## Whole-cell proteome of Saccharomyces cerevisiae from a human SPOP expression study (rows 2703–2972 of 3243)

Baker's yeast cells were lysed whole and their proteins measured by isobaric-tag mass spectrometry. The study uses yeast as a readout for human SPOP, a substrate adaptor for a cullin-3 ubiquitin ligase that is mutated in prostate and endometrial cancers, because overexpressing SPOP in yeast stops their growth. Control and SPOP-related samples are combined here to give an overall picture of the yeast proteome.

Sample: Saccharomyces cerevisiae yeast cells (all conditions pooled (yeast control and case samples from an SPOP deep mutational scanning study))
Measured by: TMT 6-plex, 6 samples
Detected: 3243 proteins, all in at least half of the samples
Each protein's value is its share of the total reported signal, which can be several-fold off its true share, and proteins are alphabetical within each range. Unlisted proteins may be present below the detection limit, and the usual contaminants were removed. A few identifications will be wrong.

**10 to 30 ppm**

| gene | accession | protein name |
| --- | --- | --- |
| AAD14 | P42884 | Putative aryl-alcohol dehydrogenase AAD14 |
| ACK1 | Q07622 | Activator of C kinase protein 1 |
| AEP2 | P22136 | ATPase expression protein 2, mitochondrial |
| AIM24 | P47127 | Altered inheritance of mitochondria protein 24, mitochondrial |
| ALG6 | Q12001 | Dolichyl pyrophosphate Man9GlcNAc2 alpha-1,3-glucosyltransferase |
| ALY1 | P36117 | Arrestin-related trafficking adapter 6 |
| ALY2 | P47029 | Arrestin-related trafficking adapter 3 |
| APC1 | P53886 | Anaphase-promoting complex subunit 1 |
| APJ1 | P53940 | J domain-containing protein APJ1 |
| APS2 | Q00381 | AP-2 complex subunit sigma |
| APT2 | P36973 | Adenine phosphoribosyltransferase 2 |
| ARK1 | P53974 | Actin-regulating kinase 1 |
| ARL3 | Q02804 | ADP-ribosylation factor-like protein 3 |
| ASH1 | P34233 | Transcriptional regulatory protein ASH1 |
| ATE1 | P16639 | Arginyl-tRNA--protein transferase 1 |
| ATG17 | Q06410 | Autophagy-related protein 17 |
| ATG23 | Q06671 | Autophagy-related protein 23 |
| AVT1 | P47082 | Vacuolar amino acid transporter 1 |
| BAG7 | Q12128 | Rho-GTPase-activating protein BAG7 |
| BCH2 | P36122 | Protein BCH2 |
| BCK1 | Q01389 | Serine/threonine-protein kinase BCK1/SLK1/SSP31 |
| BEM4 | P39011 | GTPase-GDP dissociation stimulator BEM4 |
| BNA7 | Q04066 | Kynurenine formamidase |
| BOL1 | Q3E793 | BolA-like protein 1 |
| BOP2 | Q06150 | Protein BOP2 |
| BRR1 | Q99177 | Pre-mRNA-splicing factor BRR1 |
| BSD2 | P38356 | Metal homeostatis protein BSD2 |
| BTS1 | Q12051 | Geranylgeranyl pyrophosphate synthase BTS1 |
| BUD20 | Q08004 | Bud site selection protein 20 |
| BUD5 | P25300 | Bud site selection protein 5 |
| BYE1 | P36106 | Transcription factor BYE1 |
| CAC2 | Q04199 | Chromatin assembly factor 1 subunit B |
| CAF4 | P36130 | CCR4-associated factor 4 |
| CAK1 | P43568 | Serine/threonine-protein kinase CAK1 |
| CBF2 | P32504 | Centromere DNA-binding protein complex CBF3 subunit A |
| CCH1 | P50077 | Calcium-channel protein CCH1 |
| CDC36 | P06100 | General negative regulator of transcription subunit 2 |
| CEM1 | P39525 | 3-oxoacyl-[acyl-carrier-protein] synthase homolog |
| CHS2 | P14180 | Chitin synthase 2 |
| CLF1 | Q12309 | Pre-mRNA-splicing factor CLF1 |
| CMR1 | Q12510 | DNA damage-binding protein CMR1 |
| COG1 | P53079 | Conserved oligomeric Golgi complex subunit 1 |
| COQ4 | O13525 | Ubiquinone biosynthesis protein COQ4, mitochondrial |
| COX13 | P32799 | Cytochrome c oxidase subunit 13, mitochondrial |
| CPD1 | P53314 | 2',3'-cyclic-nucleotide 3'-phosphodiesterase |
| CWC2 | Q12046 | Pre-mRNA-splicing factor CWC2 |
| CWC22 | P53333 | Pre-mRNA-splicing factor CWC22 |
| DAL7 | P21826 | Malate synthase 2 |
| DIA4 | P38705 | Serine--tRNA ligase, mitochondrial |
| DNA2 | P38859 | DNA replication ATP-dependent helicase/nuclease DNA2 |
| DNF3 | Q12674 | Probable phospholipid-transporting ATPase DNF3 |
| DSE4 | P53753 | Glucan endo-1,3-beta-D-glucosidase 1 |
| DSS1 | P39112 | Exoribonuclease II, mitochondrial |
| DUO1 | P53168 | DASH complex subunit DUO1 |
| EBS1 | Q03466 | Nonsense-mediated mRNA decay factor EBS1 |
| ECM38 | Q05902 | Glutathione hydrolase proenzyme |
| EMC10 | Q12025 | Endoplasmic reticulum membrane protein complex subunit 10 |
| EMC3 | P36039 | ER membrane protein complex subunit 3 |
| ENA2 | Q01896 | Sodium/potassium exporting P-type ATPase 2 |
| ENT4 | Q07872 | Epsin-4 |
| ERP6 | P53198 | Protein ERP6 |
| ESA1 | Q08649 | Histone acetyltransferase ESA1 |
| EUC1 | Q04461 | Transcription factor-like protein EUC1 |
| FAP1 | P53971 | FKBP12-associated protein 1 |
| FAR11 | P53917 | Factor arrest protein 11 |
| FIG4 | P42837 | Polyphosphoinositide phosphatase |
| FMC1 | P40491 | ATP synthase assembly factor FMC1, mitochondrial |
| FMP40 | Q08968 | Protein adenylyltransferase SelO, mitochondrial |
| FMP46 | P36141 | Putative redox protein FMP46, mitochondrial |
| FRE1 | P32791 | Ferric/cupric reductase transmembrane component 1 |
| FUN26 | P31381 | Nucleoside transporter FUN26 |
| FYV10 | P40492 | GID complex subunit 9 |
| GCR1 | P07261 | Glycolytic genes transcriptional activator GCR1 |
| GPC1 | P48236 | Glycerophosphocholine acyltransferase 1 |
| GPI13 | Q07830 | GPI ethanolamine phosphate transferase 3 |
| GPI15 | P53961 | Phosphatidylinositol N-acetylglucosaminyltransferase subunit GPI15 |
| GPI16 | P38875 | GPI transamidase component GPI16 |
| GRH1 | Q04410 | GRASP65 homolog protein 1 |
| HDA1 | P53973 | Histone deacetylase HDA1 |
| HER1 | Q12276 | HMG2-induced ER-remodeling protein 1 |
| HST2 | P53686 | NAD-dependent protein deacetylase HST2 |
| HSV2 | P50079 | SVP1-like protein 2 |
| IBA57 | P47158 | Iron-sulfur cluster assembly factor IBA57, mitochondrial |
| IDP2 | P41939 | Isocitrate dehydrogenase [NADP] cytoplasmic |
| IES4 | Q08561 | Ino eighty subunit 4 |
| IGO1 | P53897 | mRNA stability protein IGO1 |
| IMG2 | P25642 | Large ribosomal subunit protein mL49 |
| INA22 | P40576 | Inner membrane assembly complex subunit 22 |
| INO1 | P11986 | Inositol-3-phosphate synthase |
| IRC15 | Q02733 | Increased recombination centers protein 15 |
| IRE1 | P32361 | Serine/threonine-protein kinase/endoribonuclease IRE1 |
| IZH1 | Q03419 | ADIPOR-like receptor IZH1 |
| JJJ1 | P53863 | J protein JJJ1 |
| KEX1 | P09620 | Pheromone-processing carboxypeptidase KEX1 |
| KIN28 | P06242 | Serine/threonine-protein kinase KIN28 |
| KTR6 | P54070 | Mannosyltransferase KTR6 |
| LAM5 | P43560 | Membrane-anchored lipid-binding protein LAM5 |
| LAM6 | Q08001 | Membrane-anchored lipid-binding protein LAM6 |
| LAS21 | P40367 | GPI ethanolamine phosphate transferase 2 |
| LCB3 | P47013 | Dihydrosphingosine 1-phosphate phosphatase LCB3 |
| LCB5 | Q06147 | Sphingoid long chain base kinase 5 |
| LCD1 | Q04377 | DNA damage checkpoint protein LCD1 |
| LEU3 | P08638 | Regulatory protein LEU3 |
| LSB6 | P42951 | Phosphatidylinositol 4-kinase LSB6 |
| LSM3 | P57743 | LSM complex subunit LSM3 |
| LSM8 | P47093 | LSM2-LSM8 complex subunit LSM8 |
| LTE1 | P07866 | Guanine nucleotide exchange factor LTE1 |
| LUC7 | Q07508 | Protein LUC7 |
| MAD3 | P47074 | Spindle assembly checkpoint component MAD3 |
| MAG2 | Q06436 | E3 ubiquitin-protein ligase MAG2 |
| MBA1 | P38300 | Inner membrane mitoribosome receptor MBA1, mitochondrial |
| MCM10 | P32354 | Minichromosome maintenance protein 10 |
| MED8 | P38304 | Mediator of RNA polymerase II transcription subunit 8 |
| MGS1 | P40151 | DNA-dependent ATPase MGS1 |
| MHF1 | Q3E835 | Inner kinetochore subunit MHF1 |
| MIC12 | P38341 | MICOS complex subunit MIC12 |
| MIC19 | P43594 | MICOS complex subunit MIC19 |
| MIT1 | P40002 | Transcriptional regulator MIT1 |
| MIX23 | P38162 | Mitochondrial intermembrane space cysteine motif-containing protein MIX23 |
| MMS1 | Q06211 | E3 ubiquitin-protein ligase linker protein MMS1 |
| MMT1 | Q03218 | Mitochondrial metal transporter 1 |
| MNL1 | P38888 | ER degradation-enhancing alpha-mannosidase-like protein 1 |
| MPC1 | P53157 | Mitochondrial pyruvate carrier 1 |
| MPE1 | P35728 | Protein MPE1 |
| MRP4 | P32902 | Small ribosomal subunit protein uS2m |
| MRP7 | P12687 | Large ribosomal subunit protein bL27m |
| MRPL25 | P23369 | Large ribosomal subunit protein mL59 |
| MRPL7 | P36519 | Large ribosomal subunit protein uL5m |
| MRS4 | P23500 | Mitochondrial RNA-splicing protein MRS4 |
| MSK1 | P32048 | Lysine--tRNA ligase, mitochondrial |
| MSM1 | P22438 | Methionine--tRNA ligase, mitochondrial |
| MSW1 | P04803 | Tryptophan--tRNA ligase, mitochondrial |
| MTC4 | P38335 | Maintenance of telomere capping protein 4 |
| MTW1 | P39731 | Kinetochore-associated protein MTW1 |
| MZM1 | Q03429 | Mitochondrial zinc maintenance protein 1, mitochondrial |
| NAF1 | P53919 | H/ACA ribonucleoprotein complex non-core subunit NAF1 |
| NAT3 | Q06504 | N-terminal acetyltransferase B complex catalytic subunit NAT3 |
| NAT5 | Q08689 | N-alpha-acetyltransferase NAT5 |
| NMA2 | P53204 | Nicotinamide/nicotinic acid mononucleotide adenylyltransferase 2 |
| NMD4 | Q12129 | Nonsense-mediated decay protein 4 |
| NSG2 | P53898 | Protein NSG2 |
| NST1 | P53935 | Stress response protein NST1 |
| NUP1 | P20676 | Nucleoporin NUP1 |
| NUR1 | Q12066 | Nuclear rim protein 1 |
| OCA1 | P50946 | Putative tyrosine-protein phosphatase OCA1 |
| OCA2 | P53949 | Tyrosine-protein phosphatase-like protein OCA2 |
| OCA6 | Q12454 | Putative tyrosine-protein phosphatase OCA6 |
| ODC1 | Q03028 | Mitochondrial 2-oxodicarboxylate carrier 1 |
| ORC4 | P54791 | Origin recognition complex subunit 4 |
| OST2 | P46964 | Dolichyl-diphosphooligosaccharide--protein glycosyltransferase subunit OST2 |
| PCC1 | Q3E833 | EKC/KEOPS complex subunit PCC1 |
| PCP1 | P53259 | Rhomboid protein 1, mitochondrial |
| PEF1 | P53238 | Peflin |
| PEX3 | P28795 | Peroxisomal biogenesis factor 3 |
| PGC1 | Q08959 | Phosphatidylglycerol phospholipase C |
| PHS1 | P40857 | Very-long-chain (3R)-3-hydroxyacyl-CoA dehydratase PHS1 |
| PMT6 | P42934 | Dolichyl-phosphate-mannose--protein mannosyltransferase 6 |
| PPE1 | P38796 | Protein phosphatase methylesterase 1 |
| PPN2 | P40152 | Zinc-dependent endopolyphosphatase |
| PRM4 | Q12498 | Pheromone-regulated membrane protein 4 |
| PRM9 | P39551 | Pheromone-regulated membrane protein 9 |
| PRP31 | P49704 | Pre-mRNA-processing factor 31 |
| PRP4 | P20053 | U4/U6 small nuclear ribonucleoprotein PRP4 |
| PRP45 | P28004 | Pre-mRNA-processing protein 45 |
| PRP46 | Q12417 | Pre-mRNA-splicing factor PRP46 |
| PRS4 | P38063 | Ribose-phosphate pyrophosphokinase 4 |
| PTC3 | P34221 | Protein phosphatase 2C homolog 3 |
| PTC4 | P38089 | Protein phosphatase 2C homolog 4 |
| PUS9 | Q12069 | tRNA pseudouridine(32) synthase, mitochondrial |
| PXP1 | P39994 | 2-hydroxyacyl-CoA lyase |
| RAD16 | P31244 | DNA repair protein RAD16 |
| RAD26 | P40352 | DNA repair and recombination protein RAD26 |
| RAD54 | P32863 | DNA repair and recombination protein RAD54 |
| RAM1 | P22007 | Protein farnesyltransferase subunit beta |
| REX2 | P54964 | Oligoribonuclease, mitochondrial |
| RFM1 | Q12192 | Repression factor of MSEs protein 1 |
| RHO4 | Q00246 | GTP-binding protein RHO4 |
| RIM11 | P38615 | Serine/threonine-protein kinase RIM11/MSD1 |
| RIM4 | P38741 | Meiotic activator RIM4 |
| RNH202 | Q05635 | Ribonuclease H2 subunit B |
| ROD1 | Q02805 | Protein ROD1 |
| RPC34 | P32910 | DNA-directed RNA polymerase III subunit RPC6 |
| RRP43 | P25359 | Exosome complex component RRP43 |
| RRT14 | P40470 | Regulator of rDNA transcription protein 14 |
| RSC6 | P25632 | Chromatin structure-remodeling complex protein RSC6 |
| RTG3 | P38165 | Retrograde regulation protein 3 |
| RUD3 | Q12234 | GRIP domain-containing protein RUD3 |
| SAC3 | P46674 | Nuclear mRNA export protein SAC3 |
| SAP185 | P40856 | SIT4-associating protein SAP185 |
| SCS3 | P53012 | Acyl-coenzyme A diphosphatase SCS3 |
| SCY1 | P53009 | Protein kinase-like protein SCY1 |
| SEN34 | P39707 | tRNA-splicing endonuclease subunit SEN34 |
| SER3 | P40054 | D-3-phosphoglycerate dehydrogenase 1 |
| SHE2 | P36068 | SWI5-dependent HO expression protein 2 |
| SHE3 | P38272 | SWI5-dependent HO expression protein 3 |
| SHO1 | P40073 | High osmolarity signaling protein SHO1 |
| SIZ1 | Q04195 | E3 SUMO-protein ligase SIZ1 |
| SKI7 | Q08491 | Superkiller protein 7 |
| SLN1 | P39928 | Osmosensing histidine protein kinase SLN1 |
| SLX9 | P53251 | Ribosome biogenesis protein SLX9 |
| SLY41 | P22215 | Uncharacterized transporter SLY41 |
| SMD2 | Q06217 | Small nuclear ribonucleoprotein Sm D2 |
| SMD3 | P43321 | Small nuclear ribonucleoprotein Sm D3 |
| SMF3 | Q12078 | Iron transporter SMF3 |
| SNF12 | P53628 | Transcription regulatory protein SNF12 |
| SNF8 | Q12483 | Vacuolar-sorting protein SNF8 |
| SNO4 | Q04902 | Probable glutathione-independent glyoxalase SNO4 |
| SNT1 | P25357 | Probable DNA-binding protein SNT1 |
| SNX41 | Q04053 | Sorting nexin-41 |
| SPC72 | P39723 | Gamma tubulin complex adapter SPC72 |
| SPE4 | Q12455 | Spermine synthase SPE4 |
| SPT3 | P06844 | SAGA complex subunit SPT3 |
| SRB8 | P25648 | Mediator of RNA polymerase II transcription subunit 12 |
| SRS2 | P12954 | ATP-dependent DNA helicase SRS2 |
| SSF2 | Q12153 | Ribosome biogenesis protein SSF2 |
| SWC3 | P31376 | SWR1-complex protein 3 |
| SWM2 | P40342 | Nucleolar protein SWM2 |
| SWR1 | Q05471 | Helicase SWR1 |
| TAF11 | Q04226 | Transcription initiation factor TFIID subunit 11 |
| TDA1 | Q03533 | Serine/threonine-protein kinase TDA1 |
| TFC7 | Q12415 | Transcription factor tau 55 kDa subunit |
| TGL4 | P36165 | Triacylglycerol lipase 4 |
| THG1 | P53215 | tRNA(His) guanylyltransferase |
| THP3 | Q12049 | Protein THP3 |
| TIM12 | P32830 | Mitochondrial import inner membrane translocase subunit TIM12 |
| TIM22 | Q12328 | Mitochondrial import inner membrane translocase subunit TIM22 |
| TIM9 | O74700 | Mitochondrial import inner membrane translocase subunit TIM9 |
| TOF1 | P53840 | Topoisomerase 1-associated factor 1 |
| TOH1 | P46992 | Probable circularly permuted 1,3-beta-glucanase YJL171C |
| TPM1 | P17536 | Tropomyosin-1 |
| TPO2 | P53283 | Polyamine transporter 2 |
| TPO4 | Q12256 | Polyamine transporter 4 |
| TRF5 | P48561 | Poly(A) RNA polymerase protein 1 |
| TRS23 | Q03784 | Trafficking protein particle complex subunit 23 |
| TRS85 | P46944 | Trafficking protein particle complex III-specific subunit 85 |
| TVP15 | Q03860 | Golgi apparatus membrane protein TVP15 |
| TVP38 | P36164 | Golgi apparatus membrane protein TVP38 |
| UBC5 | P15732 | Ubiquitin-conjugating enzyme E2-16 kDa |
| UBC6 | P33296 | Ubiquitin-conjugating enzyme E2 6 |
| UBR2 | Q07963 | E3 ubiquitin-protein ligase UBR2 |
| VID28 | P40547 | GID complex subunit 5 |
| VMA22 | P38784 | Vacuolar ATPase assembly protein VMA22 |
| VMA7 | P39111 | V-type proton ATPase subunit F |
| VPS20 | Q04272 | Vacuolar protein sorting-associated protein 20 |
| VPS60 | Q03390 | Vacuolar protein-sorting-associated protein 60 |
| VPS72 | Q03388 | Vacuolar protein sorting-associated protein 72 |
| WHI2 | P12611 | Growth regulation protein |
| WWM1 | P43582 | WW domain-containing protein WWM1 |
| YCR023C | P25351 | Major facilitator superfamily domain-containing protein YCR023C |
| YDL144C | Q07589 | Uncharacterized protein YDL144C |
| YDR131C | Q03899 | F-box protein YDR131C |
| YDR222W | Q04925 | SVF1-like protein YDR222W |
| YFH7 | P43591 | ATP-dependent kinase YFH7 |
| YGL108C | P53139 | Uncharacterized protein YGL108C |
| YGL140C | P53120 | Uncharacterized membrane protein YGL140C |
| YHL017W | P38745 | Uncharacterized membrane protein YHL071W |
| YIF1 | P53845 | Protein transport protein YIF1 |
| YLR363W-A | Q3E747 | Uncharacterized protein YLR363W-A |
| YMC1 | P32331 | Mitochondrial glycine transporter YMC1 |
| YMR262W | P38430 | Uncharacterized deoxyribonuclease YMR262W |
| YMR295C | Q03559 | Uncharacterized protein YMR295C |
| YNL011C | P53980 | Uncharacterized protein YNL011C |
| YNL155C-A | P9WEJ2 | Uncharacterized protein YNL155C-A |
| YOR238W | Q08634 | Uncharacterized protein YOR238W |
| YOR296W | Q08748 | Uncharacterized protein YOR296W |
| YPL150W | Q12152 | Putative serine/threonine-protein kinase YPL150W |
| YPR011C | Q12251 | Uncharacterized mitochondrial carrier YPR011C |
| YPR063C | Q12160 | Uncharacterized protein YPR063C |
| YPR084W | Q06821 | Uncharacterized protein YPR084W |
| YSF3 | P0C074 | RDS3 complex subunit 10 |